HEL-S-30, Pyruvate kinase in Homo sapiens [V9HWB8]

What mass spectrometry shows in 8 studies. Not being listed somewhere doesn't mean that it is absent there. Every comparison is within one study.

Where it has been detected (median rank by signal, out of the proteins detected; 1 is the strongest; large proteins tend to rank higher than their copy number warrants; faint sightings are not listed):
craniopharyngioma: rank 18 of 5300 (1 study)
coronary artery smooth muscle cells: rank 16 of 3600 (2 studies, 10 to 21)
hTERT-BJ-5ta fibroblasts: rank 23 of 2300 (1 study)
liver microtissues: rank 86 of 1300 (1 study)
T24 cells: rank 1600 of 5700 (1 study)

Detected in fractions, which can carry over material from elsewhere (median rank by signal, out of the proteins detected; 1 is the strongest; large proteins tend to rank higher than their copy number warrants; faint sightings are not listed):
monocyte-derived macrophages, cell surface: rank 22 of 890 (1 study)
RPE-1 cells, culture medium: rank 20 of 410 (1 study)